== Effect of CDDO on the soluble proteome of human pancreatic islets ==

Human pancreatic islets were cultured with CDDO or with DMSO vehicle, and Triton X-100-soluble proteins were compared by TMT mass spectrometry. CDDO is a synthetic oleanane triterpenoid that inhibits the mitochondrial protease LONP1, a key part of mitochondrial protein quality control. It is also a potent activator of the NRF2 antioxidant transcription program.

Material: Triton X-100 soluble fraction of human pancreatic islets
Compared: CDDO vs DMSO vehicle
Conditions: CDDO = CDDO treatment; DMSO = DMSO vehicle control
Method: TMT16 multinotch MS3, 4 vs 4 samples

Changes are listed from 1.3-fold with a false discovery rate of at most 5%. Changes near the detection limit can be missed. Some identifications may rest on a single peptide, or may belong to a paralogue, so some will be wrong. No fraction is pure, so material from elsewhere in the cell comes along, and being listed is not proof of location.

Of 6137 proteins tested, 2 were higher and 2 lower in “CDDO” than in “DMSO”.

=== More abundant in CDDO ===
HMOX1: 11×, 4/4 agree; GCLM: 1.9×, 4/4 agree.

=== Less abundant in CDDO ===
OCIAD2: 2.8×, 4/4 agree; CHCHD2: 2.6×, 4/4 agree.

Heme oxygenase 1 and the glutamate-cysteine ligase regulatory subunit are canonical NRF2 target genes, and their rise fits CDDO's known activation of that pathway. Two proteins that fall, CHCHD2 and OCIAD2, are mitochondrial proteins associated with the inner membrane. Because CDDO acts on more than one target, changes cannot be attributed to LONP1 inhibition alone.